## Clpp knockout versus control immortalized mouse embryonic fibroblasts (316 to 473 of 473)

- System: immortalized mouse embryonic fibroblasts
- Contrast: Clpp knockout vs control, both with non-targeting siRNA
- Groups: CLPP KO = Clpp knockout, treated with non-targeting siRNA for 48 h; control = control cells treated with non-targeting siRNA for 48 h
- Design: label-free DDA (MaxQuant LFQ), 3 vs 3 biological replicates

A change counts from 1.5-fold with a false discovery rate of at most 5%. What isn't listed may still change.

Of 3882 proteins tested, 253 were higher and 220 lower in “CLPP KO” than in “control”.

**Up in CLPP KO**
Interferon-induced, double-stranded RNA-activated protein kinase (Eif2ak2) [Q03963]: 1.6x, 3/3 agree, q=0.002; Succinate dehydrogenase [ubiquinone] flavoprotein subunit, mitochondrial (Sdha) [Q8K2B3]: 1.5x, 3/3 agree, q=0.01; Putative E3 ubiquitin-protein ligase UBR7 (Ubr7) [Q8BU04]: 1.5x, 3/3 agree, q=0.01; Tubulin alpha-4A chain (Tuba4a) [P68368]: 1.5x, 3/3 agree, q=0.02; Death domain-containing membrane protein NRADD (Nradd) [Q8CJ26]: 1.5x, 3/3 agree, q=0.02; Dynamin-1 (Dnm1) [P39053]: 1.5x, 3/3 agree, q=0.007; ATP-dependent DNA helicase DDX31 (Ddx31) [Q6NZQ2]: 1.5x, 3/3 agree, q=0.04; Putative helicase MOV-10 (Mov10) [P23249]: 1.5x, 3/3 agree, q=0.003; Insulin-like growth factor 2 mRNA-binding protein 2 (Igf2bp2) [Q5SF07]: 1.5x, 3/3 agree, q=0.003; Phospholipid hydroperoxide glutathione peroxidase GPX4 (Gpx4) [O70325]: 1.5x, 3/3 agree, q=0.01; G2/mitotic-specific cyclin-B2 (Ccnb2) [P30276]: 1.5x, 3/3 agree, q=0.03; Lipoma-preferred partner homolog (Lpp) [Q8BFW7]: 1.5x, 3/3 agree, q=0.003; Large ribosomal subunit protein uL29m (Mrpl47) [Q8K2Y7]: 1.5x, 3/3 agree, q=0.04; Acetyl-CoA acetyltransferase, mitochondrial (Acat1) [Q8QZT1]: 1.5x, 3/3 agree, q=0.009; Transcriptional coactivator YAP1 (Yap1) [P46938]: 1.5x, 3/3 agree, q=0.008; Integrin alpha-6 (Itga6) [Q61739]: 1.5x, 3/3 agree, q=0.009; Nuclear factor NF-kappa-B p105 subunit (Nfkb1) [P25799]: 1.5x, 3/3 agree, q=0.01; Succinate--CoA ligase [GDP-forming] subunit beta, mitochondrial (Suclg2) [Q9Z2I8]: 1.5x, 3/3 agree, q=0.04; Protein O-glucosyltransferase 2 (Poglut2) [Q9JHP7]: 1.5x, 3/3 agree, q=0.01; Large ribosomal subunit protein mL38 (Mrpl38) [Q8K2M0]: 1.5x, 3/3 agree, q=0.02; Polymerase delta-interacting protein 2 (Poldip2) [Q91VA6]: 1.5x, 3/3 agree, q=0.02.

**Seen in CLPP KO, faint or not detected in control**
Phosphatidate cytidylyltransferase, mitochondrial (Tamm41) [Q3TUH1]: 3/3 replicates; Mediator of RNA polymerase II transcription subunit 8 (Med8) [Q9D7W5]: 3/3 replicates; Ras association domain-containing protein 1 (Rassf1) [Q99MK9]: 3/3 replicates; Cytoskeleton-associated protein 2-like (Ckap2l) [Q7TS74]: 3/3 replicates; Glutaredoxin-2, mitochondrial (Glrx2) [Q923X4]: 3/3 replicates; Pleckstrin homology domain-containing family H member 2 (Plekhh2) [Q8C115]: 3/3 replicates; GrpE protein homolog 2, mitochondrial (Grpel2) [O88396]: 3/3 replicates; Probable U3 small nucleolar RNA-associated protein 11 (Utp11) [Q9CZJ1]: 3/3 replicates; Receptor-transporting protein 4 (Rtp4) [Q9ER80]: 3/3 replicates; Amyloid-beta precursor protein (App) [P12023]: 3/3 replicates; Histone deacetylase complex subunit SAP130 (Sap130) [Q8BIH0]: 3/3 replicates; Nucleus accumbens-associated protein 1 (Nacc1) [Q7TSZ8]: 3/3 replicates; Metalloreductase STEAP3 (Steap3) [Q8CI59]: 3/3 replicates; Retinoblastoma-binding protein 5 (Rbbp5) [Q8BX09]: 3/3 replicates; rRNA-processing protein UTP23 homolog (Utp23) [Q9CX11]: 3/3 replicates; IQ calmodulin-binding motif-containing protein 1 (Iqcb1) [Q8BP00]: 3/3 replicates; Mitogen-activated protein kinase kinase kinase kinase 5 (Map4k5) [Q8BPM2]: 3/3 replicates; DNA replication complex GINS protein PSF2 (Gins2) [Q9D600]: 3/3 replicates; Ubiquitin-like protein ATG12 (Atg12) [Q9CQY1]: 3/3 replicates; Phospholipid scramblase 3 (Plscr3) [Q9JIZ9]: 3/3 replicates; Casein kinase I isoform gamma-1 (Csnk1g1/Csnk1g2) [Q8BTH8]: 3/3 replicates; XIAP-associated factor 1 (Xaf1) [Q5NBU8]: 3/3 replicates; Three-prime repair exonuclease 1 (Trex1) [Q91XB0]: 3/3 replicates; Heme-binding protein 1 (Hebp1) [Q9R257]: 3/3 replicates; Oxysterol-binding protein-related protein 3 (Osbpl3) [Q9DBS9]: 3/3 replicates; Induced myeloid leukemia cell differentiation protein Mcl-1 homolog (Mcl1) [P97287]: 3/3 replicates; Thiosulfate sulfurtransferase (Tst) [P52196]: 3/3 replicates.
Cotranscriptional regulator ARB2A (Arb2a) [Q3TNH5]: 3/3 replicates; Amyloid protein-binding protein 2 (Appbp2) [Q9DAX9]: 3/3 replicates; NADH dehydrogenase [ubiquinone] 1 beta subcomplex subunit 1 (Ndufb1) [P0DN34]: 3/3 replicates; Choline/ethanolaminephosphotransferase 1 (Cept1) [Q8BGS7]: 3/3 replicates; Liprin-alpha-2 (Ppfia2) [Q8BSS9]: 3/3 replicates; HAUS augmin-like complex subunit 2 (Haus2) [Q9CQS9]: 3/3 replicates; Rhotekin (Rtkn) [Q8C6B2]: 3/3 replicates; General transcription factor IIH subunit 2 (Gtf2h2) [Q9JIB4]: 3/3 replicates; Maleylacetoacetate isomerase (Gstz1) [Q9WVL0]: 3/3 replicates; Inhibitor of growth protein 5 (Ing5) [Q9D8Y8]: 3/3 replicates; Deaminated glutathione amidase (Nit1) [Q8VDK1]: 3/3 replicates; RING finger protein unkempt homolog (Unk) [Q8BL48]: 3/3 replicates; Docking protein 1 (Dok1) [P97465]: 3/3 replicates; B-cell receptor-associated protein 29 (Bcap29) [Q61334]: 3/3 replicates; Ubiquinol-cytochrome c reductase complex assembly factor 1 (Uqcc1) [Q9CWU6]: 3/3 replicates; SPRY domain-containing protein 4 (Spryd4) [Q91WK1]: 3/3 replicates; U2 small nuclear ribonucleoprotein auxiliary factor 35 kDa subunit-related protein 2 (Zrsr2/Zrsr2-ps1) [Q62377]: 3/3 replicates; Transducin-like enhancer protein 3 (Tle3) [Q08122]: 3/3 replicates; Centromere protein K (Cenpk) [Q9ESN5]: 3/3 replicates; Adhesion G protein-coupled receptor E5 (Adgre5) [Q9Z0M6]: 3/3 replicates; WD repeat-containing protein 47 (Wdr47) [Q8CGF6]: 3/3 replicates; NADH dehydrogenase [ubiquinone] 1 beta subcomplex subunit 7 (Ndufb7) [Q9CR61]: 3/3 replicates; Oxysterol-binding protein-related protein 2 (Osbpl2) [Q8BX94]: 3/3 replicates; CXXC-type zinc finger protein 1 (Cxxc1) [Q9CWW7]: 3/3 replicates; UPF0449 protein C19orf25 homolog (Q9D7E4): 3/3 replicates; BMP-2-inducible protein kinase (Bmp2k) [Q91Z96]: 3/3 replicates; Interferon-induced very large GTPase 1 (Gvin1) [Q80SU7]: 3/3 replicates.
Glucosamine-6-phosphate deaminase 2 (Gnpda2) [Q9CRC9]: 3/3 replicates; SWI/SNF-related matrix-associated actin-dependent regulator of chromatin subfamily E member 1-related (Hmg20b) [Q9Z104]: 3/3 replicates; SPRY domain-containing protein 7 (Spryd7) [Q3TFQ1]: 3/3 replicates; COP9 signalosome complex subunit 7b (Cops7b) [Q8BV13]: 3/3 replicates; Origin recognition complex subunit 5 (Orc5) [Q9WUV0]: 3/3 replicates; G protein pathway suppressor 2 (Gps2) [Q921N8]: 3/3 replicates; RUN and FYVE domain-containing protein 2 (Rufy2) [Q8R4C2]: 3/3 replicates; E3 UFM1-protein ligase 1 (Ufl1) [Q8CCJ3]: 3/3 replicates; Mitochondrial glutamate carrier 1 (Slc25a22) [Q9D6M3]: 3/3 replicates; G-protein-signaling modulator 2 (Gpsm2) [Q8VDU0]: 3/3 replicates; Cholesin (Chlsn) [Q9CXL3]: 3/3 replicates; Charged multivesicular body protein 4c (Chmp4c) [Q9D7F7]: 3/3 replicates; Heat shock 70 kDa protein 12B (Hspa12b) [Q9CZJ2]: 3/3 replicates.

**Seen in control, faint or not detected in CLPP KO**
Lysosomal thioesterase PPT2 (Ppt2) [O35448]: 3/3 replicates; Tonsoku-like protein (Tonsl) [Q6NZL6]: 3/3 replicates; Diablo IAP-binding mitochondrial protein (Diablo) [Q9JIQ3]: 3/3 replicates; Transmembrane protein 106B (Tmem106b) [Q80X71]: 3/3 replicates; Ankyrin repeat domain-containing protein 54 (Ankrd54) [Q91WK7]: 3/3 replicates; Active regulator of SIRT1 (Rps19bp1) [Q8C6B9]: 3/3 replicates; COMM domain-containing protein 5 (Commd5) [Q8R395]: 3/3 replicates; Gasdermin-D (Gsdmd) [Q9D8T2]: 3/3 replicates; Phosphatidylinositol 3,4,5-trisphosphate 5-phosphatase 2 (Inppl1) [Q6P549]: 3/3 replicates; Partitioning defective 3 homolog (Pard3) [Q99NH2]: 3/3 replicates; Zinc finger protein 536 (Znf536) [Q8K083]: 3/3 replicates; Hematopoietic progenitor cell antigen CD34 (Cd34) [Q64314]: 3/3 replicates; Density-regulated protein (Denr) [Q9CQJ6]: 3/3 replicates; Small ribosomal subunit protein bS18m (Mrps18c) [Q8R2L5]: 3/3 replicates; Regulator of G-protein signaling 10 (Rgs10) [Q9CQE5]: 3/3 replicates; SH3 and PX domain-containing protein 2A (Sh3pxd2a) [O89032]: 3/3 replicates; Obscurin-like protein 1 (Obsl1) [D3YYU8]: 3/3 replicates; BRCA1-A complex subunit RAP80 (Uimc1) [Q5U5Q9]: 3/3 replicates; E3 ubiquitin-protein ligase RMND5A (Rmnd5a) [Q80YQ8]: 3/3 replicates; Vacuolar protein sorting-associated protein 37C (Vps37c) [Q8R105]: 3/3 replicates; Vacuolar fusion protein CCZ1 homolog (Ccz1) [Q8C1Y8]: 3/3 replicates.
Breakpoint cluster region protein (Bcr) [Q6PAJ1]: 3/3 replicates; Ras-related protein Rab-4B (Rab4b) [Q91ZR1]: 3/3 replicates; Ribosomal protein S6 kinase alpha-1 (Rps6ka1) [P18653]: 3/3 replicates; Lysophospholipase D GDPD1 (Gdpd1) [Q9CRY7]: 3/3 replicates; D-aminoacyl-tRNA deacylase 1 (Dtd1) [Q9DD18]: 3/3 replicates; Formin-like protein 1 (Fmnl1) [Q9JL26]: 3/3 replicates; RNA pseudouridylate synthase domain-containing protein 1 (Rpusd1) [Q8VCZ8]: 3/3 replicates; Spindlin-1 (Spin1) [Q61142]: 3/3 replicates; Protein FAM118A (Fam118a) [Q91YN1]: 3/3 replicates; Transcription factor Sp2 (Sp2) [Q9D2H6]: 3/3 replicates; Pleckstrin homology domain-containing family F member 1 (Plekhf1) [Q3TB82]: 3/3 replicates; SNARE-associated protein Snapin (Snapin) [Q9Z266]: 3/3 replicates; Unconventional myosin-Id (Myo1d) [Q5SYD0]: 3/3 replicates; Sentrin-specific protease 1 (Senp1) [P59110]: 3/3 replicates; TGF-beta receptor type-2 (Tgfbr2) [Q62312]: 3/3 replicates; Integrator complex subunit 8 (Ints8) [Q80V86]: 3/3 replicates; Threonine--tRNA ligase, mitochondrial (Tars2) [Q3UQ84]: 3/3 replicates; Kinesin-like protein KIF13A (Kif13a) [Q9EQW7]: 3/3 replicates; F-box only protein 21 (Fbxo21) [Q8VDH1]: 3/3 replicates; Coiled-coil domain-containing protein 102A (Ccdc102a) [Q3TMW1]: 3/3 replicates; Gremlin-1 (Grem1/Grem2) [O70326]: 3/3 replicates.
Small ribosomal subunit protein bS21m (Mrps21) [P58059]: 3/3 replicates; SEC14-like protein 2 (Sec14l2) [Q99J08]: 3/3 replicates; Phagosome assembly factor 1 (Phaf1) [Q922R1]: 3/3 replicates; 18S rRNA (guanine-N(7))-methyltransferase (Bud23) [Q9CY21]: 3/3 replicates; RILP-like protein 1 (Rilpl1) [Q9JJC6]: 3/3 replicates; E3 ubiquitin-protein ligase AMFR (Amfr) [Q9R049]: 3/3 replicates; Sarcolemmal membrane-associated protein (Slmap) [Q3URD3]: 3/3 replicates; ADP-ribosylation factor-binding protein GGA3 (Gga3) [Q8BMI3]: 3/3 replicates; Ester hydrolase C11orf54 homolog (Q91V76): 3/3 replicates; Mesothelin (Msln) [Q61468]: 3/3 replicates; NADH dehydrogenase [ubiquinone] 1 alpha subcomplex subunit 7 (Ndufa7) [Q9Z1P6]: 3/3 replicates; Optineurin (Optn) [Q8K3K8]: 3/3 replicates; Trafficking protein particle complex subunit 1 (Trappc1) [Q5NCF2]: 3/3 replicates; Exocyst complex component 6 (Exoc6) [Q8R313]: 3/3 replicates; Palmitoyltransferase ZDHHC5 (Zdhhc5) [Q8VDZ4]: 3/3 replicates; Bifunctional UDP-N-acetylglucosamine 2-epimerase/N-acetylmannosamine kinase (Gne) [Q91WG8]: 3/3 replicates; Protein FAM234A (Fam234a) [Q8C0Z1]: 3/3 replicates; Diacylglycerol lipase-beta (Daglb) [Q91WC9]: 3/3 replicates; Alpha/beta hydrolase domain-containing protein 17B (Abhd17b) [Q7M759]: 3/3 replicates; Bridge-like lipid transfer protein family member 3B (Bltp3b) [A2RSJ4]: 3/3 replicates; Transmembrane protein 87A (Tmem87a) [Q8BXN9]: 3/3 replicates.
Sorting nexin-24 (Snx24) [Q9CRB0]: 3/3 replicates; Retinoblastoma-like protein 1 (Rbl1) [Q64701]: 3/3 replicates; Geranylgeranyl transferase type-1 subunit beta (Pggt1b) [Q8BUY9]: 3/3 replicates; Protein N-terminal asparagine amidohydrolase (Ntan1) [Q64311]: 3/3 replicates; Kynurenine--oxoglutarate transaminase 3 (Kyat3) [Q71RI9]: 3/3 replicates; Rho GTPase-activating protein SYDE1 (Syde1) [Q9DBZ9]: 3/3 replicates; E3 ubiquitin-protein ligase MIB1 (Mib1) [Q80SY4]: 3/3 replicates.